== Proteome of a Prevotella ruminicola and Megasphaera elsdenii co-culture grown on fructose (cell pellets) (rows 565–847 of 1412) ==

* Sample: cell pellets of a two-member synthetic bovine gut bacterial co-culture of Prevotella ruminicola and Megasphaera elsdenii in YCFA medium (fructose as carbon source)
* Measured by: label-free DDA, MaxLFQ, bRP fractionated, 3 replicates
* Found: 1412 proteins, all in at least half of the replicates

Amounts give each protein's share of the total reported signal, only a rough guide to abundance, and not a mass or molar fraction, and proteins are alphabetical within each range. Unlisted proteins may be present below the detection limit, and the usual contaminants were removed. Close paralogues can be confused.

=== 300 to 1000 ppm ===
gene_or_accession,protein,matched_species
AVO73614.1,ATP-dependent Clp protease ATP-binding subunit,Megasphaera elsdenii
AVO73670.1,L-lactate dehydrogenase,Megasphaera elsdenii
AVO73788.1,argininosuccinate lyase,Megasphaera elsdenii
AVO73917.1,ATP phosphoribosyltransferase,Megasphaera elsdenii
AVO74004.1,thiamine phosphate synthase,Megasphaera elsdenii
AVO74587.1,,Megasphaera elsdenii
AVO75182.1,alpha-D-glucose phosphate-specific phosphoglucomutase,Megasphaera elsdenii
AVO75236.1,aminopeptidase,Megasphaera elsdenii
AVO75565.1,XRE family transcriptional regulator,Megasphaera elsdenii
WP_013063180.1,pectate lyase,Prevotella ruminicola
WP_013064037.1,4Fe-4S dicluster domain-containing protein,
WP_013064135.1,peptidylprolyl isomerase,Prevotella ruminicola
WP_013064429.1,DNA-directed RNA polymerase subunit beta',Prevotella ruminicola
WP_013064600.1,transcription elongation factor GreA,
WP_028907129.1,2-oxoglutarate oxidoreductase,

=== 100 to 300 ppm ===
gene_or_accession,name,matched_species
AVO73481.1,flavodoxin family protein,Megasphaera elsdenii
AVO73503.1,tetratricopeptide repeat protein,Megasphaera elsdenii
AVO73505.1,ferrous iron transport protein B,Megasphaera elsdenii
AVO73562.1,bifunctional oligoribonuclease/PAP phosphatase NrnA,Megasphaera elsdenii
AVO73571.1,dephospho-CoA kinase,Megasphaera elsdenii
AVO73578.1,homocysteine S-methyltransferase,Megasphaera elsdenii
AVO73615.1,ATP--guanido phosphotransferase,Megasphaera elsdenii
AVO73642.1,pyruvate kinase,Megasphaera elsdenii
AVO73645.1,peptidase T,Megasphaera elsdenii
AVO73661.1,flavin reductase family protein,Megasphaera elsdenii
AVO73679.1,DUF296 domain-containing protein,Megasphaera elsdenii
AVO73682.1,glutamine-hydrolyzing GMP synthase,Megasphaera elsdenii
AVO73694.1,tRNA (adenosine(37)-N6)-threonylcarbamoyltransferase complex dimerization subunit type 1 TsaB,Megasphaera elsdenii
AVO73709.1,pyruvate carboxylase,Megasphaera elsdenii
AVO73787.1,UDP-3-O-[3-hydroxymyristoyl] N-acetylglucosamine deacetylase,Megasphaera elsdenii
AVO73793.1,nickel-dependent lactate racemase,Megasphaera elsdenii
AVO73911.1,imidazole glycerol phosphate synthase subunit HisF,Megasphaera elsdenii
AVO73912.1,1-(5-phosphoribosyl)-5-[(5-phosphoribosylamino)methylideneamino]imidazole-4-carboxamide isomerase,Megasphaera elsdenii
AVO73916.1,histidinol dehydrogenase,Megasphaera elsdenii
AVO73926.1,hypothetical protein C6362_02595,Megasphaera elsdenii
AVO73944.1,hypothetical protein C6362_02715,Megasphaera elsdenii
AVO73950.1,bifunctional UDP-N-acetylglucosamine diphosphorylase/glucosamine-1-phosphate N-acetyltransferase GlmU,Megasphaera elsdenii
AVO73957.1,type I 3-dehydroquinate dehydratase,Megasphaera elsdenii
AVO73962.1,3-phosphoshikimate 1-carboxyvinyltransferase,Megasphaera elsdenii
AVO73963.1,3-dehydroquinate synthase,Megasphaera elsdenii
AVO73964.1,prephenate dehydrogenase/arogenate dehydrogenase family protein,Megasphaera elsdenii
AVO73986.1,hypothetical protein C6362_02950,Megasphaera elsdenii
AVO74016.1,hypothetical protein C6362_03115,Megasphaera elsdenii
AVO74019.1,NifU family protein,Megasphaera elsdenii
AVO74041.1,hypothetical protein C6362_03250,Megasphaera elsdenii
AVO74087.1,DNA gyrase subunit A,Megasphaera elsdenii
AVO74129.1,3-oxoacid CoA-transferase,Megasphaera elsdenii
AVO74152.1,diaminopimelate epimerase,Megasphaera elsdenii
AVO74154.1,hydratase,Megasphaera elsdenii
AVO74202.1,hypothetical protein C6362_04190,Megasphaera elsdenii
AVO74265.1,putative selenate reductase subunit YgfK,Megasphaera elsdenii
AVO74286.1,M13 family peptidase,Megasphaera elsdenii
AVO74316.1,carbon starvation protein A,Megasphaera elsdenii
AVO74321.1,LarC family nickel insertion protein,Megasphaera elsdenii
AVO74358.1,carbonic anhydrase,Megasphaera elsdenii
AVO74366.1,MetQ/NlpA family ABC transporter substrate-binding protein,Megasphaera elsdenii
AVO74367.1,FAD-binding oxidoreductase,Megasphaera elsdenii
AVO74368.1,hypothetical protein C6362_05135,Megasphaera elsdenii
AVO74402.1,MBL fold hydrolase,Megasphaera elsdenii
AVO74403.1,iron hydrogenase,Megasphaera elsdenii
AVO74411.1,tyrosine--tRNA ligase,Megasphaera elsdenii
AVO74538.1,dihydroxyacetone kinase subunit L,Megasphaera elsdenii
AVO74560.1,hypothetical protein C6362_06235,Megasphaera elsdenii
AVO74561.1,UDP-3-O-(3-hydroxymyristoyl)glucosamine N-acyltransferase,Megasphaera elsdenii
AVO74575.1,ribonuclease Y,Megasphaera elsdenii
AVO74578.1,rRNA pseudouridine synthase,Megasphaera elsdenii
AVO74666.1,PDZ domain-containing protein,Megasphaera elsdenii
AVO74673.1,KH domain-containing protein,Megasphaera elsdenii
AVO74675.1,16S rRNA processing protein RimM,Megasphaera elsdenii
AVO74689.1,methylmalonyl-CoA carboxyltransferase,Megasphaera elsdenii
AVO74749.1,hypothetical protein C6362_07305,Megasphaera elsdenii
AVO74750.1,PHP domain-containing protein,Megasphaera elsdenii
AVO74780.1,peptidase M16,Megasphaera elsdenii
AVO74799.1,hypothetical protein C6362_07570,Megasphaera elsdenii
AVO74802.1,acyl-CoA dehydrogenase,Megasphaera elsdenii
AVO74806.1,"ATP-dependent Clp endopeptidase, proteolytic subunit ClpP",Megasphaera elsdenii
AVO74807.1,ATP-dependent Clp protease ATP-binding subunit ClpX,Megasphaera elsdenii
AVO74825.1,tryptophan--tRNA ligase,Megasphaera elsdenii
AVO74839.1,hypothetical protein C6362_07780,Megasphaera elsdenii
AVO74846.1,DUF177 domain-containing protein,Megasphaera elsdenii
AVO74871.1,sulfurtransferase-like selenium metabolism protein YedF,Megasphaera elsdenii
AVO74899.1,lactoylglutathione lyase,Megasphaera elsdenii
AVO74909.1,threonylcarbamoyl-AMP synthase,Megasphaera elsdenii
AVO74913.1,O-acetylhomoserine aminocarboxypropyltransferase/cysteine synthase,Megasphaera elsdenii
AVO74918.1,alcohol dehydrogenase,Megasphaera elsdenii
AVO74921.1,NADH-flavin reductase,Megasphaera elsdenii
AVO74927.1,HD domain-containing protein,Megasphaera elsdenii
AVO74939.1,aldehyde dehydrogenase family protein,Megasphaera elsdenii
AVO74955.1,hypothetical protein C6362_08460,Megasphaera elsdenii
AVO74992.1,nitrite/sulfite reductase,Megasphaera elsdenii
AVO74998.1,Nif3-like dinuclear metal center hexameric protein,Megasphaera elsdenii
AVO75004.1,MBL fold metallo-hydrolase,Megasphaera elsdenii
AVO75010.1,protein tyrosine phosphatase,Megasphaera elsdenii
AVO75030.1,ribosome silencing factor,Megasphaera elsdenii
AVO75034.1,CBS domain-containing protein,Megasphaera elsdenii
AVO75039.1,molecular chaperone HtpG,Megasphaera elsdenii
AVO75055.1,transcriptional repressor,Megasphaera elsdenii
AVO75057.1,histidine--tRNA ligase,Megasphaera elsdenii
AVO75066.1,NUDIX hydrolase,Megasphaera elsdenii
AVO75068.1,thymidine phosphorylase,Megasphaera elsdenii
AVO75088.1,glyoxalase,Megasphaera elsdenii
AVO75100.1,PhzF family phenazine biosynthesis protein,Megasphaera elsdenii
AVO75103.1,electron transfer flavoprotein subunit alpha/FixB family protein,Megasphaera elsdenii
AVO75119.1,glycogen synthase GlgA,Megasphaera elsdenii
AVO75179.1,glutamine synthetase,Megasphaera elsdenii
AVO75194.1,ATP synthase F1 subunit gamma,Megasphaera elsdenii
AVO75197.1,glycine--tRNA ligase subunit alpha,Megasphaera elsdenii
AVO75198.1,glycine--tRNA ligase subunit beta,Megasphaera elsdenii
AVO75201.1,biotin synthase BioB,Megasphaera elsdenii
AVO75211.1,"dTDP-4-dehydrorhamnose 3,5-epimerase",Megasphaera elsdenii
AVO75218.1,6-phosphofructokinase,Megasphaera elsdenii
AVO75232.1,dihydroorotate dehydrogenase electron transfer subunit,Megasphaera elsdenii
AVO75291.1,flavodoxin-dependent (E)-4-hydroxy-3-methylbut-2-enyl-diphosphate synthase,Megasphaera elsdenii
AVO75303.1,hypothetical protein C6362_10305,Megasphaera elsdenii
AVO75313.1,type I-F CRISPR-associated protein Csy3,Megasphaera elsdenii
AVO75318.1,guanylate kinase,Megasphaera elsdenii
AVO75319.1,DNA-directed RNA polymerase subunit omega,Megasphaera elsdenii
AVO75325.1,methionyl-tRNA formyltransferase,Megasphaera elsdenii
AVO75328.1,Stp1/IreP family PP2C-type Ser/Thr phosphatase,Megasphaera elsdenii
AVO75333.1,riboflavin synthase,Megasphaera elsdenii
AVO75387.1,cyclase family protein,Megasphaera elsdenii
AVO75408.1,NAD(P)-dependent oxidoreductase,Megasphaera elsdenii
AVO75421.1,cupin domain-containing protein,Megasphaera elsdenii
AVO75440.1,amidophosphoribosyltransferase,Megasphaera elsdenii
AVO75476.1,oxidoreductase,Megasphaera elsdenii
AVO75488.1,Asp-tRNA(Asn)/Glu-tRNA(Gln) amidotransferase subunit GatA,Megasphaera elsdenii
AVO75526.1,type II toxin-antitoxin system HicB family antitoxin,Megasphaera elsdenii
AVO75530.1,ATP-dependent protease ATPase subunit HslU,Megasphaera elsdenii
AVO75538.1,ATP-dependent helicase,Megasphaera elsdenii
AVO75615.1,"UDP-N-acetylmuramoyl-L-alanyl-D-glutamate--2,6-diaminopimelate ligase",Megasphaera elsdenii
CCC72502.1,P-protein,Megasphaera elsdenii
CCC72812.1,predicted: kinesin-like protein KIF15-like,Megasphaera elsdenii
CS3B02G062900.1.cds1,,
recA,Protein RecA,Xylanibacter ruminicola
WP_013063018.1,NAD(P)H-dependent oxidoreductase,Prevotella ruminicola
WP_013063037.1,FKBP-type peptidyl-prolyl cis-trans isomerase,
WP_013063066.1,RidA family protein,Prevotella ruminicola
WP_013063092.1,F0F1 ATP synthase subunit beta,
WP_013063135.1,30S ribosomal protein S7,
WP_013063140.1,50S ribosomal protein L28,
WP_013063152.1,elongation factor G,Prevotella ruminicola
WP_013063155.1,phosphoribosylamine--glycine ligase,Prevotella ruminicola
WP_013063171.1,NADH-quinone oxidoreductase subunit D,Prevotella ruminicola
WP_013063174.1,DUF5110 domain-containing protein,Prevotella ruminicola
WP_013063184.1,cell division protein FtsZ,
WP_013063253.1,hypothetical protein,Prevotella ruminicola
WP_013063338.1,HlyD family secretion protein,Prevotella ruminicola
WP_013063370.1,DUF3737 family protein,
WP_013063391.1,translation initiation factor IF-3,
WP_013063396.1,hypothetical protein,Prevotella ruminicola
WP_013063397.1,carbohydrate kinase,Prevotella ruminicola
WP_013063435.1,pyridoxal phosphate-dependent aminotransferase,
WP_013063464.1,adenylosuccinate lyase,
WP_013063521.1,alpha-N-arabinofuranosidase,Prevotella ruminicola
WP_013063528.1,aminoacyl-histidine dipeptidase,Prevotella ruminicola
WP_013063559.1,aspartate kinase,
WP_013063560.1,methionine--tRNA ligase,Prevotella ruminicola
WP_013063570.1,protein phosphatase 2C domain-containing protein,Prevotella ruminicola
WP_013063615.1,transcription termination factor Rho,Prevotella ruminicola
WP_013063665.1,HIT family protein,Prevotella ruminicola
WP_013063673.1,thioredoxin-disulfide reductase,Prevotella ruminicola
WP_013063706.1,histidine-type phosphatase,Prevotella ruminicola
WP_013063716.1,UDP-glucose 4-epimerase GalE,
WP_013063733.1,SusD/RagB family nutrient-binding outer membrane lipoprotein,Prevotella ruminicola
WP_013063811.1,2-oxoglutarate ferredoxin oxidoreductase subunit gamma,
WP_013063839.1,valine--tRNA ligase,Prevotella ruminicola
WP_013063848.1,lipoprotein,
WP_013063866.1,glycine--tRNA ligase,
WP_013063878.1,peptide chain release factor 1,
WP_013063977.1,formate C-acetyltransferase,
WP_013064051.1,(d)CMP kinase,Prevotella ruminicola
WP_013064070.1,molecular chaperone DnaJ,Prevotella ruminicola
WP_013064077.1,50S ribosomal protein L10,
WP_013064094.1,branched-chain amino acid aminotransferase,Prevotella ruminicola
WP_013064109.1,4-hydroxy-tetrahydrodipicolinate synthase,
WP_013064110.1,lactate utilization protein,Prevotella ruminicola
WP_013064119.1,alkaline phosphatase family protein,Prevotella ruminicola
WP_013064141.1,30S ribosomal protein S8,
WP_013064145.1,TIGR03905 family TSCPD domain-containing protein,
WP_013064173.1,DUF4290 domain-containing protein,
WP_013064202.1,molecular chaperone HtpG,
WP_013064218.1,hypothetical protein,Prevotella ruminicola
WP_013064277.1,YicC family protein,
WP_013064290.1,nucleoside phosphorylase,
WP_013064382.1,RagB/SusD family nutrient uptake outer membrane protein,Prevotella ruminicola
WP_013064402.1,AsnC family transcriptional regulator,
WP_013064431.1,alpha-mannosidase,Prevotella ruminicola
WP_013064463.1,ATP-dependent chaperone ClpB,Prevotella ruminicola
WP_013064519.1,preprotein translocase subunit SecA,
WP_013064532.1,ATP-binding protein,
WP_013064534.1,glucose-6-phosphate isomerase,Prevotella ruminicola
WP_013064539.1,DUF4831 family protein,Prevotella ruminicola
WP_013064542.1,30S ribosomal protein S3,
WP_013064588.1,SusC/RagA family TonB-linked outer membrane protein,
WP_013064615.1,SDR family oxidoreductase,
WP_013064727.1,L-arabinose isomerase,Prevotella ruminicola
WP_013064790.1,2-C-methyl-D-erythritol 4-phosphate cytidylyltransferase,Prevotella ruminicola
WP_013064799.1,surface protein,Prevotella ruminicola
WP_013064813.1,DUF4965 domain-containing protein,Prevotella ruminicola
WP_013064854.1,2-oxoacid:ferredoxin oxidoreductase subunit beta,
WP_013064877.1,50S ribosomal protein L22,
WP_013064878.1,TerD family protein,Prevotella ruminicola
WP_013064972.1,protein translocase subunit SecDF,Prevotella ruminicola
WP_013065020.1,glutamine-hydrolyzing GMP synthase,
WP_013065030.1,biopolymer transporter ExbD,
WP_013065032.1,50S ribosomal protein L14,
WP_013065072.1,1-deoxy-D-xylulose-5-phosphate reductoisomerase,
WP_013065115.1,glucose-1-phosphate thymidylyltransferase RfbA,Prevotella ruminicola
WP_013065116.1,fumarate hydratase,Prevotella ruminicola
WP_013065143.1,hypothetical protein,Prevotella ruminicola
WP_013065156.1,serine--tRNA ligase,
WP_013065181.1,peptidase C69,Prevotella ruminicola
WP_013065238.1,TonB-dependent receptor,Prevotella ruminicola
WP_013065248.1,MaoC family dehydratase,
WP_013065273.1,phosphoribosylformylglycinamidine synthase,Prevotella ruminicola
WP_013065278.1,50S ribosomal protein L16,Prevotella ruminicola
WP_013065308.1,hypothetical protein,
WP_013065314.1,Dabb family protein,
WP_013065315.1,F0F1 ATP synthase subunit B,
WP_013065332.1,DUF4270 domain-containing protein,Prevotella ruminicola
WP_013065333.1,30S ribosomal protein S20,
WP_013065340.1,50S ribosomal protein L33,
WP_013065342.1,TonB-dependent receptor,Prevotella ruminicola
WP_013065354.1,16S rRNA (cytosine(1402)-N(4))-methyltransferase RsmH,
WP_013065385.1,glycogen/starch synthase,Prevotella ruminicola
WP_013065412.1,aminotransferase class I/II-fold pyridoxal phosphate-dependent enzyme,Prevotella ruminicola
WP_013065441.1,energy transducer TonB,Prevotella ruminicola
WP_013065464.1,altronate dehydratase,Prevotella ruminicola
WP_013065467.1,S9 family peptidase,Prevotella ruminicola
WP_013065481.1,phospho-sugar mutase,
WP_013065490.1,aminoacyl-histidine dipeptidase,Prevotella ruminicola
WP_013065500.1,"GDP-mannose 4,6-dehydratase",
WP_013065502.1,DUF4975 domain-containing protein,Prevotella ruminicola
WP_013065504.1,glycoside hydrolase family 97 protein,Prevotella ruminicola
WP_013065513.1,IMP cyclohydrolase,
WP_013065558.1,lysine--tRNA ligase,Prevotella ruminicola
WP_013065574.1,acetate kinase,Prevotella ruminicola
WP_013065589.1,"6,7-dimethyl-8-ribityllumazine synthase",
WP_013065667.1,50S ribosomal protein L5,
WP_013065668.1,5-(carboxyamino)imidazole ribonucleotide mutase,
WP_013065670.1,glucuronate isomerase,
WP_013065673.1,DUF2807 domain-containing protein,Prevotella ruminicola
WP_013065720.1,S9 family peptidase,
WP_014015502.1,NADH:flavin oxidoreductase,Megasphaera elsdenii
WP_014015667.1,NAD(P)-dependent oxidoreductase,Megasphaera elsdenii
WP_014015863.1,class II fructose-bisphosphatase,Megasphaera elsdenii
WP_014015942.1,methyltransferase domain-containing protein,Megasphaera elsdenii
WP_014016182.1,iron-containing alcohol dehydrogenase,Megasphaera elsdenii
WP_014016474.1,methylenetetrahydrofolate--tRNA-(uracil(54)-C(5))-methyltransferase (FADH(2)-oxidizing) TrmFO,Megasphaera elsdenii
WP_014016919.1,DUF4127 family protein,Megasphaera elsdenii
WP_028912316.1,cupin domain-containing protein,
WP_028913239.1,ATP synthase F0 subunit C,
WP_033149670.1,efflux RND transporter periplasmic adaptor subunit,
WP_033150082.1,DUF4301 family protein,
WP_033150612.1,deoxyribose-phosphate aldolase,
WP_033151233.1,ketol-acid reductoisomerase,
WP_033151401.1,ATP phosphoribosyltransferase,
WP_033151431.1,hypothetical protein,
WP_041385475.1,capsule biosynthesis protein,Prevotella ruminicola
WP_041385484.1,insulinase family protein,Prevotella ruminicola
WP_041385552.1,SGNH/GDSL hydrolase family protein,Prevotella ruminicola
WP_041385597.1,SPOR domain-containing protein,Prevotella ruminicola
WP_041385833.1,septum formation protein Maf,Prevotella ruminicola
WP_041385854.1,5-dehydro-4-deoxy-D-glucuronate isomerase,Prevotella ruminicola
WP_041385870.1,glutathione peroxidase,
WP_041385948.1,DUF4981 domain-containing protein,Prevotella ruminicola
WP_041386050.1,glycosyl hydrolase,Prevotella ruminicola
WP_041386080.1,"bifunctional 3,4-dihydroxy-2-butanone-4-phosphate synthase/GTP cyclohydrolase II",Prevotella ruminicola
WP_041386570.1,threonine--tRNA ligase,
WP_041386892.1,TonB-dependent receptor,Prevotella ruminicola
WP_049769076.1,hypothetical protein,
WP_074683885.1,hypothetical protein,Prevotella ruminicola
WP_080517222.1,arabinosidase,Prevotella ruminicola
WP_143040039.1,SusC/RagA family TonB-linked outer membrane protein,Prevotella ruminicola
WP_143040066.1,TonB-dependent receptor,Prevotella ruminicola
WP_143040091.1,family 20 glycosylhydrolase,Prevotella ruminicola
WP_143040096.1,alpha-N-arabinofuranosidase,Prevotella ruminicola
WP_143040098.1,mannose-6-phosphate isomerase,Prevotella ruminicola
WP_143040116.1,hypothetical protein,Prevotella ruminicola
WP_143040130.1,beta-glucosidase,Prevotella ruminicola
WP_143040162.1,M13 family metallopeptidase,Prevotella ruminicola
WP_143040171.1,hypothetical protein,Prevotella ruminicola
WP_148214894.1,hypothetical protein,Prevotella ruminicola